## Homo sapiens HEL-S-282 – Epididymis secretory protein Li 282

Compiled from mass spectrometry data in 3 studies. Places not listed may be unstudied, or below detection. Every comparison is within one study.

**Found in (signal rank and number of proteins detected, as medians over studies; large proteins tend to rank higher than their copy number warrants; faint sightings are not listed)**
- kidney perfusate  #81 of 310 (1 study)
- liver microtissues  #480 of 1300 (1 study)

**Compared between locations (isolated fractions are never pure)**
- blood vessels vs alveoli — laser-microdissected formalin-fixed paraffin-embedded lung sections from people with idiopathic pulmonary fibrosis — 2.4x lower (n=3)